# Rattus norvegicus Large ribosomal subunit protein eL20 (Rpl18a) [P62718]

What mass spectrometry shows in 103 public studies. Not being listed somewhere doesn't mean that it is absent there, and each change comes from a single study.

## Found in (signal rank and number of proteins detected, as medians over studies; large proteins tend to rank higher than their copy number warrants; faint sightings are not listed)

  heart primordium  no. 240 of 7200 (1 study)
  RCS cells  no. 170 of 3400 (1 study)
  submandibular gland  no. 210 of 4700 (1 study)
  thymus  no. 200 of 3800 (1 study)
  primitive heart tube  no. 300 of 7100 (1 study)
  oligodendrocyte precursor cells  no. 210 of 3400 (1 study)
  INS-1 832/13 cells  no. 220 of 3200 (1 study)
  cultured neuronal cells  no. 320 of 6300 (1 study)
  bone marrow mesenchymal stromal cells  no. 400 of 7300 (1 study)
  atrial cardiomyocytes  no. 320 of 4400 (1 study)
  NR8383 cells  no. 290 of 3700 (2 studies, 290 to 300)
  INS-1E cells  no. 400 of 6300 (2 studies, 240 to 570)
  INS-1 cells  no. 370 of 5000 (1 study)
  ovary  no. 260 of 2400 (1 study)
  glomerulus  no. 430 of 6200 (1 study)
  kidney tubules  no. 420 of 5900 (1 study)
  Sertoli cells  no. 370 of 4400 (1 study)
  spermatocytes  no. 430 of 4300 (1 study)
  biotube graft  no. 260 of 1600 (1 study)
  C6 cells  no. 260 of 1300 (1 study)
  periodontal ligament  no. 180 of 600 (1 study)
  spermatids  no. 460 of 4200 (1 study)
  lung  no. 530 of 5100 (3 studies, 410 to 940)
  tendon  no. 120 of 220 (1 study)
  NR8383 macrophages  no. 300 of 1300 (1 study)
  primary hepatocytes  no. 400 of 2200 (1 study)
  PC12 cells  no. 560 of 3600 (3 studies, 350 to 750)
  skin  no. 260 of 780 (1 study)
  astrocytes  no. 600 of 3700 (1 study)
  blood  no. 380 of 1400 (1 study)
  neurointermediate lobe of pituitary  no. 910 of 7400 (2 studies, 830 to 1000)
  liver  no. 630 of 3300 (12 studies, middle half 530 to 820)
  left ventricle  no. 810 of 5400 (1 study)
  skeletal muscle  no. 600 of 2600 (2 studies, 330 to 870)
  cardiomyocyte-neuron co-culture  no. 610 of 2500 (1 study)
  testis  no. 720 of 3000 (4 studies, 330 to 1100)
  trigeminal ganglion  no. 920 of 4800 (1 study)
  prostate  no. 830 of 3900 (1 study)
  right ventricle  no. 750 of 3200 (2 studies, 580 to 920)
  cardiomyocytes  no. 840 of 3500 (4 studies, 330 to 860)
  heart  no. 920 of 4100 (10 studies, middle half 760 to 1400)
  right atrium  no. 1100 of 5700 (1 study)
  colon  no. 680 of 1800 (1 study)
  heart left ventricle  no. 950 of 3300 (4 studies, 370 to 1300)
  left atrium  no. 1200 of 5600 (1 study)
  cardiac fibroblasts  no. 910 of 2800 (1 study)
  cerebral cortex  no. 1100 of 3900 (1 study)
  muscle  no. 680 of 1400 (1 study)
  spleen  no. 950 of 2600 (1 study)
  hippocampus  no. 1300 of 4800 (7 studies, 740 to 2800)
  ependymal cells  no. 630 of 1100 (1 study)
  liver microtissues  no. 590 of 880 (1 study)
  frontal cortex  no. 1500 of 5800 (2 studies, 1500 to 1600)
  cortical neurons  no. 1200 of 3300 (2 studies, 980 to 1400)
  spinal cord  no. 1500 of 5500 (4 studies, 610 to 1700)
  kidney  no. 1200 of 2900 (5 studies, 420 to 2500)
  brain  no. 1200 of 2800 (7 studies, 850 to 2100)
  nucleus accumbens  no. 1800 of 5900 (2 studies, 1000 to 2500)
  heart ventricle  no. 1100 of 2100 (1 study)
  medial amygdala  no. 1700 of 4500 (1 study)
  neocortex  no. 1400 of 3300 (1 study)
  spinal dorsal horn  no. 1100 of 1700 (1 study)
  cochlea  no. 1200 of 2000 (1 study)
  medial prefrontal cortex  no. 2100 of 4500 (1 study)
  lateral septum  no. 2600 of 3800 (1 study)

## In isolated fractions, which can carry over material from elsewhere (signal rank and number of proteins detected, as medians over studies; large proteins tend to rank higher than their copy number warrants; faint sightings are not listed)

  liver, microsomes  no. 30 of 5400 (1 study)
  INS-1E cells, nucleus  no. 180 of 9300 (1 study)
  INS-1E cells, membranes  no. 190 of 9300 (1 study)
  forebrain, nucleus  no. 170 of 850 (1 study)
  L6 myoblasts, membranes  no. 580 of 6200 (1 study)
  INS-1E cells, cytoplasm  no. 650 of 6800 (1 study)
  brain, synaptic vesicles  no. 460 of 3200 (1 study)
  PC12 cells, culture medium  no. 350 of 1200 (1 study)
  spermatids, manchette  no. 480 of 1700 (1 study)
  right ventricle, mitochondria  no. 600 of 2500 (1 study)
  cultured neuronal cells, culture medium  no. 750 of 2900 (1 study)
  frontal cortex, synaptosomes  no. 1900 of 6700 (1 study)

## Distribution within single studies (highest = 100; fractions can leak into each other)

  left ventricle 100, right ventricle 71, right atrium 49, left atrium 47
  liver 100, testis 85, skeletal muscle 73, lung 72, down to heart 29
  fractions of INS-1E cells: nucleus 100, membranes 45, whole 41, cytoplasm 20

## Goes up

  myocardial infarction vs sham operation, 15 days after operation [heart tissue of rats]: 1.5x (n=3)

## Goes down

  7-day myotubes vs undifferentiated myoblasts [membrane-enriched fraction of rat L6 myoblast cell line differentiated into myotubes]: 1.4x (n=3)
  VAMP7 knockout vs wild type [secreted proteins in the culture medium of rat PC12 cells]: 2.8x (n=3)

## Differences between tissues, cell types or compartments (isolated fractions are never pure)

  defect callus with scaffold vs contralateral bone, diabetic rats, 21 days [femoral bone tissue of rats]: 1.3x higher (n=4)
  cytoplasm vs total lysate [Rattus norvegicus INS-1E cells]: 2.7x lower (n=3)
  nucleus vs total lysate [Rattus norvegicus INS-1E cells]: 2.3x higher (n=3)
  left atrium vs left ventricle [heart tissue of rats]: 2.1x lower (n=3)
  liver vs brain [Rattus norvegicus]: 2.3x higher (n=8, technical repeats)
  lung vs kidney [Rattus norvegicus]: 1.5x lower (n=4)
  skeletal muscle vs liver, both fresh frozen [Rattus norvegicus]: 3x lower (n=4)
  skeletal muscle vs heart [Rattus norvegicus]: 3x higher (n=8, technical repeats)
  testis vs liver, both fresh frozen [Rattus norvegicus]: 1.5x lower (n=4)